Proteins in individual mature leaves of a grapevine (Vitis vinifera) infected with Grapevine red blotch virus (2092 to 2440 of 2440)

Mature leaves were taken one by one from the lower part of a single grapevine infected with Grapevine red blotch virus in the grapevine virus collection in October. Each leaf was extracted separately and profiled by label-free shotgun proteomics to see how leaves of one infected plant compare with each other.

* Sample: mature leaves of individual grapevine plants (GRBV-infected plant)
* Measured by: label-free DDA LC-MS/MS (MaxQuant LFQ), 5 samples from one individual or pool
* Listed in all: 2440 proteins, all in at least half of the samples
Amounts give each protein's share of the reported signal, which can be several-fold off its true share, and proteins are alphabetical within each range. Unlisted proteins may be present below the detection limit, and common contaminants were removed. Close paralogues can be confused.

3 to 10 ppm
* Leucoanthocyanidin dioxygenase (ANS)
* Chalcone synthase (CHS2)
* Coronatine insensitive 1 (COI1)
* Beta-fructofuranosidase, insoluble isoenzyme CWINV1 (CWINV)
* GST N-terminal domain-containing protein (DHAR)
* Flavonoid-3-hydroxylase (F3'H)
* Putative ripening-related protein (grip32)
* MLO-like protein (MLO1)
* Small ribosomal subunit protein uS12cz/uS12cy (rps12-A)
* Vacuolar fusion protein MON1 homolog (SAND)
* Aquaporin (TIP1)
* RRM domain-containing protein (VITISV_003252)
* Uncharacterized protein (VITISV_003952)
* phosphomevalonate kinase (VITISV_005973)
* Phosphate transporter (VITISV_008965)
* ATP citrate synthase (VITISV_017316)
* AP complex subunit sigma (VITISV_017884)
* 40S ribosomal protein S14 (VITISV_018475)
* Fungal lipase-like domain-containing protein (VITISV_019718)
* Reverse transcriptase domain-containing protein (VITISV_019972)
* Fungal lipase-like domain-containing protein (VITISV_021049)
* Uncharacterized protein (VITISV_021416)
* RRM domain-containing protein (VITISV_025150)
* Uncharacterized protein (VITISV_025321)
* Phosphoglycerate mutase-like protein 1 (VITISV_026200)
* glycerophosphodiester phosphodiesterase (VITISV_027762)
* Suppressor of forked domain-containing protein (VITISV_027789)
* UDP-N-acetylglucosamine--dolichyl-phosphate N-acetylglucosaminephosphotransferase (VITISV_029294)
* GTPase Der (VITISV_030762)
* RRM domain-containing protein (VITISV_031100)
* YTH domain-containing family protein (VITISV_032053)
* Alpha/beta hydrolase fold-3 domain-containing protein (VITISV_032629)
* MBD domain-containing protein (VITISV_032961)
* Uncharacterized protein (VITISV_033029)
* Phosphoglycerate mutase-like protein 1 (VITISV_033511)
* Carbohydrate kinase PfkB domain-containing protein (VITISV_035585)
* Enoyl reductase (ER) domain-containing protein (VITISV_035662)
* Xyloglucan endotransglucosylase/hydrolase (VITISV_037683)
* Protein DETOXIFICATION (VITISV_038292)
* DNA/pantothenate metabolism flavoprotein C-terminal domain-containing protein (VITISV_039485)
* Methyltransferase (VITISV_040077)
* Pentacotripeptide-repeat region of PRORP domain-containing protein (VITISV_040755)
* ABC transporter domain-containing protein (VITISV_041068)
* Vacuolar protein sorting-associated protein 35 (VITISV_041912)
* DOMON domain-containing protein (VIT_00s0184g00110)
* Cysteine proteinase inhibitor (VIT_00s0187g00040)
* Phytocyanin domain-containing protein (VIT_00s0187g00360)
* Sm protein F (VIT_00s0220g00030)
* beta-N-acetylhexosaminidase (VIT_00s0220g00180)
* Eukaryotic translation initiation factor 3 subunit E (VIT_00s0252g00070)
* procollagen-proline 4-dioxygenase (VIT_00s0264g00040)
* VOC domain-containing protein (VIT_00s0333g00040)
* HTH La-type RNA-binding domain-containing protein (VIT_00s0349g00060)
* Clathrin light chain (VIT_00s0370g00020)
* AB hydrolase-1 domain-containing protein (VIT_00s0370g00060)
* Uncharacterized protein (VIT_00s0533g00040)
* U2 snRNP auxiliary factor large subunit (VIT_00s0561g00030)
* ADP-ribosylation factor-like protein 8a (VIT_00s0601g00030)
* Serine-tRNA synthetase type1 N-terminal domain-containing protein (VIT_00s1231g00010)
* Cytochrome b5 heme-binding domain-containing protein (VIT_01s0011g00210)
* Carbohydrate kinase PfkB domain-containing protein (VIT_01s0011g00240)
* G3BP-like protein (VIT_01s0011g00400)
* Hemimethylated DNA-binding domain-containing protein (VIT_01s0011g00880)
* EGF-like calcium-binding domain-containing protein (VIT_01s0011g01050)
* Protein kinase domain-containing protein (VIT_01s0011g01490)
* Carboxypeptidase (VIT_01s0011g02030)
* Uncharacterized protein (VIT_01s0011g02720)
* PB1 domain-containing protein (VIT_01s0011g04140)
* Protein plant cadmium resistance 2 (VIT_01s0011g05450)
* UBC core domain-containing protein (VIT_01s0011g05630)
* Uncharacterized protein (VIT_01s0011g05730)
* Endoplasmic reticulum transmembrane protein (VIT_01s0011g06130)
* Annexin (VIT_01s0011g06300)
* AP-1 complex subunit gamma (VIT_01s0026g00310)
* DExH-box ATP-dependent RNA helicase DExH15 chloroplastic (VIT_01s0026g01000)
* Glycine-rich protein (VIT_01s0026g01470)
* Cysteine-rich receptor-like protein kinase 2 (VIT_01s0127g00160)
* ATP citrate synthase (VIT_01s0127g00260)
* Uncharacterized protein (VIT_01s0150g00590)
* non-specific serine/threonine protein kinase (VIT_01s0182g00020)
* Extra-large guanine nucleotide-binding protein 3 (VIT_02s0012g02570)
* Dynamin-related protein 5A (VIT_02s0025g01570)
* Cellulose synthase-like protein G3 (VIT_02s0025g01750)
* Protein kinase domain-containing protein (VIT_02s0025g02480)
* Protein GPR107 (VIT_02s0025g02660)
* Nucleoporin autopeptidase (VIT_02s0025g03150)
* non-specific serine/threonine protein kinase (VIT_02s0025g03550)
* Nudix hydrolase domain-containing protein (VIT_02s0025g04840)
* ACB domain-containing protein (VIT_02s0033g01330)
* Peptidyl-prolyl cis-trans isomerase (VIT_03s0038g02200)
* Subtilisin-like protease SBT1.6 (VIT_03s0038g02230)
* Senescence domain-containing protein (VIT_03s0038g02280)
* HMA domain-containing protein (VIT_03s0038g02440)
* RRM domain-containing protein (VIT_03s0038g02620)
* 40S ribosomal protein S25 (VIT_03s0038g04560)
* UspA domain-containing protein (VIT_03s0038g04750)
* Glycosyltransferase (VIT_03s0063g00050)
* TIP41-like protein (VIT_03s0091g00270)
* Mitochondrial import receptor subunit TOM40-1 (VIT_03s0097g00590)
* Sialate O-acetylesterase domain-containing protein (VIT_03s0180g00140)
* histone deacetylase (VIT_04s0008g00910)
* Transcriptional regulatory protein (VIT_04s0008g03370)
* Uncharacterized protein (VIT_04s0008g05180)
* Trafficking protein particle complex II-specific subunit 120-like (VIT_04s0008g06080)
* Hydroxyproline O-arabinosyltransferase-like domain-containing protein (VIT_04s0008g06170)
* ER membrane protein complex subunit 7 beta-sandwich domain-containing protein (VIT_04s0008g06490)
* Protein LUTEIN DEFICIENT 5, chloroplastic (VIT_04s0023g00080)
* Prokaryotic-type class I peptide chain release factors domain-containing protein (VIT_04s0023g00870)
* Protein phosphatase (VIT_04s0023g01400)
* GTPase Era (VIT_04s0023g02120)
* Protein chaperone-like protein of POR1, chloroplastic (VIT_04s0023g02990)
* Proteasome subunit alpha type (VIT_04s0023g03690)
* Sucrose synthase (VIT_04s0079g00230)
* NAD(P)-binding Rossmann-fold superfamily protein (VIT_05s0020g01880)
* Uncharacterized protein (VIT_05s0020g04440)
* Eukaryotic translation initiation factor isoform 4E (VIT_05s0049g01770)
* DUF7906 domain-containing protein (VIT_05s0077g00820)
* Phytochrome (VIT_05s0077g00940)
* Peptidyl-prolyl cis-trans isomerase (VIT_05s0077g01040)
* small monomeric GTPase (VIT_05s0077g01230)
* U5 small nuclear ribonucleoprotein 40 kDa protein (VIT_05s0094g00800)
* tRNA-binding domain-containing protein (VIT_05s0094g01620)
* Protein kinase domain-containing protein (VIT_05s0136g00140)
* 1,3-beta-glucan synthase (VIT_06s0004g01200)
* Translocation protein SEC62 (VIT_06s0004g02280)
* PTM/DIR17-like Tudor domain-containing protein (VIT_06s0004g02320)
* Thioredoxin domain-containing protein (VIT_06s0004g03250)
* non-specific serine/threonine protein kinase (VIT_06s0004g03700)
* Actin (VIT_06s0004g04570)
* Protein NRT1/ PTR family 8.1 (VIT_06s0004g06080)
* HP domain-containing protein (VIT_06s0004g06520)
* Protein phosphatase (VIT_06s0004g07360)
* Proteasome-associated protein ECM29-like (VIT_06s0009g02510)
* Nuclear cap-binding protein subunit 1 (VIT_06s0009g03810)
* Glycosyltransferase (VIT_06s0061g00360)
* Protein argonaute 5 (VIT_06s0061g01040)
* AP-2 complex subunit alpha (VIT_06s0061g01170)
* ABC transporter domain-containing protein (VIT_06s0061g01480)
* MBD domain-containing protein (VIT_06s0080g01270)
* Pectinesterase (VIT_07s0005g00730)
* Protein TolB (VIT_07s0005g02130)
* NECAP PHear domain-containing protein (VIT_07s0005g03660)
* C2 domain-containing protein (VIT_07s0005g04770)
* Protein LOW PSII ACCUMULATION 1, chloroplastic (VIT_07s0005g04900)
* Polyadenylate-binding protein (VIT_07s0031g00210)
* RRM domain-containing protein (VIT_07s0031g00600)
* VDE lipocalin domain-containing protein (VIT_07s0031g01770)
* WPP domain-containing protein (VIT_07s0104g00520)
* Histone H2A (VIT_07s0104g00970)
* Serine/threonine-protein phosphatase (VIT_07s0104g01030)
* FRIGIDA-like protein (VIT_07s0129g00610)
* Peroxidase (VIT_07s0130g00220)
* Carboxypeptidase (VIT_07s0141g00520)
* H15 domain-containing protein (VIT_07s0141g00730)
* Oxysterol-binding protein-related protein 3C (VIT_08s0007g00480)
* acetyl-CoA carboxytransferase (VIT_08s0007g01750)
* Lysosomal Pro-X carboxypeptidase (VIT_08s0007g02800)
* PX domain-containing protein (VIT_08s0007g02960)
* AB hydrolase-1 domain-containing protein (VIT_08s0007g03440)
* C2H2-type domain-containing protein (VIT_08s0007g03940)
* Nicotinate N-methyltransferase 1 (VIT_08s0007g04520)
* ABC transporter B family member 1 (VIT_08s0007g05060)
* DNA gyrase subunit B (VIT_08s0007g05120)
* Uncharacterized protein (VIT_08s0007g06830)
* Uncharacterized protein (VIT_08s0007g08390)
* Nuclear pore protein (VIT_08s0007g08940)
* SHSP domain-containing protein (VIT_08s0032g00100)
* TOG domain-containing protein (VIT_08s0040g00270)
* P-type Ca(2+) transporter (VIT_08s0040g02830)
* serine--tRNA ligase (VIT_08s0056g00010)
* RanBP2-type domain-containing protein (VIT_08s0056g01170)
* Ammonium transporter (VIT_08s0058g00140)
* GYF domain-containing protein (VIT_08s0058g00370)
* Pectinesterase (VIT_09s0002g00320)
* RRM domain-containing protein (VIT_09s0002g00880)
* Band 7 domain-containing protein (VIT_09s0002g01630)
* Transmembrane 9 superfamily member (VIT_09s0002g02140)
* Malonate--CoA ligase (VIT_09s0002g04170)
* Serine aminopeptidase S33 domain-containing protein (VIT_09s0002g05730)
* Lipoyl-binding domain-containing protein (VIT_09s0002g06120)
* Uncharacterized protein (VIT_09s0018g01280)
* Terpene cyclase/mutase family member (VIT_09s0054g01410)
* non-specific serine/threonine protein kinase (VIT_10s0003g01940)
* Ribosome maturation factor RimM (VIT_10s0003g02660)
* GBF-interacting protein 1 N-terminal domain-containing protein (VIT_10s0003g02740)
* starch synthase (VIT_10s0003g02880)
* DUF538 domain-containing protein (VIT_10s0003g03300)
* TCP domain-containing protein (VIT_10s0042g00170)
* Armadillo-like repeats domain-containing protein (VIT_10s0071g01010)
* glucan endo-1,3-beta-D-glucosidase (VIT_11s0016g00220)
* RRM domain-containing protein (VIT_11s0016g00700)
* Uncharacterized protein (VIT_11s0016g01730)
* Histone-binding protein RBBP4-like N-terminal domain-containing protein (VIT_11s0016g02170)
* SKI-interacting protein SKIP SNW domain-containing protein (VIT_11s0016g03290)
* signal peptidase I (VIT_11s0016g03820)
* BSD2 cysteine rich domain-containing protein (VIT_11s0016g05270)
* Spermidine hydroxycinnamoyl transferase (VIT_11s0037g00570)
* Carboxypeptidase (VIT_11s0037g00800)
* Homeobox protein knotted-1-like 3 (VIT_11s0118g00800)
* Tryptophan--tRNA ligase, cytoplasmic (VIT_12s0028g03370)
* DNA-directed RNA polymerase subunit beta (VIT_12s0028g03770)
* Amine oxidase domain-containing protein (VIT_12s0035g01080)
* Methionine S-methyltransferase (VIT_12s0035g01920)
* GBF-interacting protein 1 N-terminal domain-containing protein (VIT_12s0057g01290)
* Small ubiquitin-related modifier (VIT_12s0059g01310)
* Copper-transporting ATPase PAA1, chloroplastic (VIT_12s0142g00330)
* P-type ATPase A domain-containing protein (VIT_12s0142g00400)
* HVA22-like protein (VIT_12s0142g00440)
* DUF674 domain-containing protein (VIT_13s0019g00120)
* PUM-HD domain-containing protein (VIT_13s0019g02000)
* Glycosyltransferase (VIT_13s0019g02890)
* Protein disulfide isomerase-like 1-4 (VIT_13s0019g04240)
* Uncharacterized protein (VIT_13s0019g05070)
* K Homology domain-containing protein (VIT_13s0019g05360)
* Bacterial surface antigen (D15) domain-containing protein (VIT_13s0067g01510)
* S1 motif domain-containing protein (VIT_13s0067g01710)
* Protein kinase domain-containing protein (VIT_13s0067g02030)
* NAD(P)H dehydrogenase (quinone) (VIT_13s0084g00850)
* Vesicle-associated membrane protein 727 (VIT_13s0101g00410)
* Diphosphomevalonate decarboxylase (VIT_13s0106g00790)
* SUN domain-containing protein (VIT_13s0175g00100)
* Glutathione synthetase (VIT_14s0030g00030)
* Aminotransferase class V domain-containing protein (VIT_14s0060g00360)
* Cytochrome c-552/DMSO reductase-like haem-binding domain-containing protein (VIT_14s0060g01100)
* Titin-like (VIT_14s0066g00610)
* DUF1421 domain-containing protein (VIT_14s0066g00800)
* Peptide deformylase (VIT_14s0066g01070)
* Senescence-associated carboxylesterase 101 (VIT_14s0066g01810)
* Protein kinase domain-containing protein (VIT_14s0068g00110)
* alpha-amylase (VIT_14s0068g00420)
* t-SNARE coiled-coil homology domain-containing protein (VIT_14s0068g00800)
* Potassium transporter (VIT_14s0068g00850)
* ABC transporter domain-containing protein (VIT_14s0068g01730)
* Auxin transport protein BIG (VIT_14s0083g00960)
* Transcription termination factor MTERF5, chloroplastic (VIT_14s0171g00230)
* Uncharacterized protein (VIT_15s0021g00320)
* 10 kDa chaperonin 1, chloroplastic (VIT_15s0021g00830)
* Aspartyl protease family protein 2 (VIT_15s0046g00360)
* Clu domain-containing protein (VIT_15s0046g00740)
* Uncharacterized protein (VIT_15s0046g02050)
* Exocyst complex component SEC10b (VIT_15s0046g02200)
* K(+) efflux antiporter 2, chloroplastic (VIT_15s0046g03380)
* Short-chain dehydrogenase/reductase (VIT_15s0046g03600)
* MSP domain-containing protein (VIT_15s0048g00220)
* 3-phosphoshikimate 1-carboxyvinyltransferase (VIT_15s0048g00360)
* 4-hydroxy-tetrahydrodipicolinate synthase (VIT_15s0048g00750)
* 4a-hydroxytetrahydrobiopterin dehydratase (VIT_16s0013g00240)
* Iron-binding zinc finger CDGSH type domain-containing protein (VIT_16s0022g02070)
* fructokinase (VIT_16s0022g02340)
* Oxalate--CoA ligase (VIT_16s0050g00390)
* Uncharacterized protein (VIT_16s0050g00930)
* J domain-containing protein (VIT_16s0050g01460)
* AAA+ ATPase domain-containing protein (VIT_16s0050g02630)
* Signal recognition particle subunit SRP68 (VIT_17s0000g00300)
* 60S ribosomal protein L17-2 (VIT_17s0000g01520)
* 4-coumarate--CoA ligase-like 9 (VIT_17s0000g01790)
* CYTH domain-containing protein (VIT_17s0000g04650)
* Uncharacterized protein (VIT_17s0000g05720)
* TFIIB-type domain-containing protein (VIT_17s0053g01010)
* ABC1 atypical kinase-like domain-containing protein (VIT_18s0001g01620)
* Nitrate reductase (VIT_18s0001g03910)
* Methyltransferase type 11 domain-containing protein (VIT_18s0001g05440)
* K Homology domain-containing protein (VIT_18s0001g05630)
* GST N-terminal domain-containing protein (VIT_18s0001g06900)
* J domain-containing protein (VIT_18s0001g07450)
* argininosuccinate lyase (VIT_18s0001g07590)
* K Homology domain-containing protein (VIT_18s0001g08280)
* Thioredoxin-like 4, chloroplastic (VIT_18s0001g10510)
* Cytochrome P450 82A3 (VIT_18s0001g11580)
* Glycosyltransferase (VIT_18s0001g12130)
* EF-hand domain-containing protein (VIT_18s0001g13570)
* Endoglucanase (VIT_18s0001g14040)
* Exocyst complex component SEC5 (VIT_18s0072g00720)
* Uncharacterized protein (VIT_18s0122g00190)
* Outer envelope pore protein 21, chloroplastic (VIT_18s0122g00880)
* non-specific serine/threonine protein kinase (VIT_18s0166g00050)
* Phytocyanin domain-containing protein (VIT_19s0014g02460)
* RING-type E3 ubiquitin transferase (VIT_19s0014g02770)
* non-specific serine/threonine protein kinase (VIT_19s0014g04630)
* Heterogeneous nuclear ribonucleoprotein 27C (VIT_19s0015g00920)
* WPP domain-interacting protein 1 (VIT_19s0015g01790)
* Uncharacterized protein (VIT_19s0085g01090)
* Membrane protein YuiD (VIT_19s0085g01160)
* EH domain-containing protein 1 (VIT_19s0090g01130)
* GrpE protein homolog (VIT_19s0090g01190)
* t-SNARE coiled-coil homology domain-containing protein (VIT_19s0090g01300)
* 60S ribosomal protein L18a (VIT_19s0135g00100)
* Protein Ycf2 (ycf2-A)

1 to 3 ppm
* Small ribosomal subunit protein uS2c (rps2)
* Proton pump-interactor 1 (VITISV_007014)
* alpha,alpha-trehalose-phosphate synthase (UDP-forming) (VITISV_016593)
* Protein EXORDIUM-like 2 (VITISV_024712)
* protein-serine/threonine phosphatase (VITISV_029655)
* Cytochrome P450 704C1 (VITISV_041117)
* Uncharacterized protein (VIT_00s0252g00050)
* Magnesium-chelatase subunit ChlD, chloroplastic (VIT_00s0965g00010)
* Histone deacetylase interacting domain-containing protein (VIT_01s0026g01010)
* RRM domain-containing protein (VIT_01s0026g01970)
* High affinity nitrate transporter 2.5 (VIT_01s0127g00070)
* Uncharacterized protein (VIT_01s0150g00640)
* Lon protease homolog 2, peroxisomal (VIT_02s0012g00310)
* SEC7 domain-containing protein (VIT_02s0012g01790)
* NAB domain-containing protein (VIT_02s0025g01170)
* HpcH/HpaI aldolase/citrate lyase domain-containing protein (VIT_02s0025g02430)
* Putative serine/threonine kinase (VIT_02s0241g00140)
* MPN domain-containing protein (VIT_03s0038g04360)
* Uncharacterized protein (VIT_03s0088g00630)
* NADP-dependent oxidoreductase domain-containing protein (VIT_05s0062g00980)
* Uncharacterized protein (VIT_05s0077g02310)
* Phenylalanine ammonia-lyase (VIT_06s0004g02620)
* Protein DCL, chloroplastic (VIT_07s0031g00650)
* Ammonium transporter (VIT_07s0031g02950)
* protein-serine/threonine phosphatase (VIT_07s0141g00040)
* 2Fe-2S ferredoxin-type domain-containing protein (VIT_07s0141g00320)
* Peptidylprolyl isomerase (VIT_08s0007g01460)
* Uncharacterized protein (VIT_08s0007g05170)
* YTH domain-containing family protein (VIT_08s0007g07450)
* UBA domain-containing protein (VIT_08s0032g00530)
* NADH-cytochrome b5 reductase (VIT_08s0056g01150)
* Acyl-coenzyme A oxidase 4, peroxisomal (VIT_08s0105g00460)
* 40S ribosomal protein S29 (VIT_09s0002g00970)
* Pectinesterase (VIT_10s0116g00590)
* Serine aminopeptidase S33 domain-containing protein (VIT_11s0016g02090)
* Purple acid phosphatase (VIT_11s0118g00240)
* Uncharacterized protein (VIT_12s0055g00900)
* WRKY domain-containing protein (VIT_12s0057g00550)
* 40S ribosomal protein S25 (VIT_13s0147g00060)
* 1,3-beta-glucan synthase (VIT_13s0156g00210)
* Uncharacterized protein (VIT_14s0030g00430)
* Alpha-mannosidase (VIT_14s0066g02390)
* FAM86 N-terminal domain-containing protein (VIT_14s0128g00100)
* GH16 domain-containing protein (VIT_15s0048g01850)
* BAG family molecular chaperone regulator 1 (VIT_16s0100g00470)
* DEK-C domain-containing protein (VIT_17s0000g00960)
* 60S ribosomal protein L7a (VIT_17s0000g00980)
* J domain-containing protein (VIT_17s0000g06420)
* NAD(+) kinase (VIT_18s0001g01830)
* AT-hook motif nuclear-localized protein (VIT_18s0122g00700)
* non-specific serine/threonine protein kinase (VIT_19s0014g00830)
* Pathogen-related protein (VIT_19s0014g01180)
* Mannosyltransferase (VIT_19s0014g01410)

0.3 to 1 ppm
* ATP synthase subunit c, chloroplastic (atpH)
* Uncharacterized protein (VITISV_030076)
* Serine aminopeptidase S33 domain-containing protein (VITISV_036229)
* Putative splicing factor 3A subunit 1 (VIT_01s0011g02040)
* Serine incorporator 3 (VIT_05s0020g02600)
* Glucosidase 2 subunit beta (VIT_06s0004g00140)
* Translin (VIT_08s0040g01630)
* Uncharacterized protein (VIT_18s0001g13370)